## FAA_hydrolase domain-containing protein (FAHD2A) in Cavia porcellus

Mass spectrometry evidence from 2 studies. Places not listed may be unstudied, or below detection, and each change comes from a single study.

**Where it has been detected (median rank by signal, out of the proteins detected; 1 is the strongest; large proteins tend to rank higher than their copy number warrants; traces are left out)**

  retina [no. 1100 of 6600 (1 study)]
  choroid [no. 1500 of 6700 (1 study)]
  sclera [no. 2600 of 6100 (1 study)]

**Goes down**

  aortic constriction plus isoproterenol heart failure vs sham control — left ventricle free wall of guinea pig hearts — 1.4× (n=4)